== Glutathione transferase (LOC396380), Gallus gallus [F1NQS2] ==

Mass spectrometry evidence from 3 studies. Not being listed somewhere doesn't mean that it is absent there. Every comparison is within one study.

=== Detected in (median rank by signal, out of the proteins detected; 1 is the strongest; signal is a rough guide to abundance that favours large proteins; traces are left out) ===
• liver	rank 70 of 5300 (1 study)

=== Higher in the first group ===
• day 15 vs day 1 of chondrogenic culture, in chondrogenic micromass cultures from chicken embryonic limb bud chondroprogenitor cells: 2x (n=3)
• day 6 vs day 1 of chondrogenic culture, in chondrogenic micromass cultures from chicken embryonic limb bud chondroprogenitor cells: 2.6x (n=3)

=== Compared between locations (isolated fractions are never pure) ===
• migrasomes (trypsin) vs cell body, in Gallus gallus embryo cells: 1.4x lower (n=2)